# Chromatin lysate proteins of uninduced human BLaER1 cells after SUMOylation inhibition with ML-792 versus vehicle

ML-792 inhibits the SUMO-activating enzyme (SAE1/SAE2), the first step in attaching SUMO to proteins, and so blocks new SUMOylation. Uninduced BLaER1 leukemic pre-B cells were treated for 24 h with 100 nM ML-792 or DMSO. Their formaldehyde-crosslinked, sonicated chromatin lysates were digested by protein aggregation capture.

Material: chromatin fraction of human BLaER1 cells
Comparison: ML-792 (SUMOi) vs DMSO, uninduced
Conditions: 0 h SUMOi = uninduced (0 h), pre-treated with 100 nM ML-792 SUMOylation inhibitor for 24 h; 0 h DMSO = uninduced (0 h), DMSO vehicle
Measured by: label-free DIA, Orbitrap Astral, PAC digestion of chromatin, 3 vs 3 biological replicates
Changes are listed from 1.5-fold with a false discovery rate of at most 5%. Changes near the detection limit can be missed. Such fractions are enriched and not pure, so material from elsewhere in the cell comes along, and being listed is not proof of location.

Of 4634 proteins tested, 1 was higher and none lower in “0 h SUMOi” than in “0 h DMSO”.

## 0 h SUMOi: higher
Serpin H1 (SERPINH1): 2-fold.

Serpin H1 (HSP47), a collagen-binding chaperone of the endoplasmic reticulum, is modestly higher (about 2-fold) with ML-792. Most of the proteome is largely unchanged.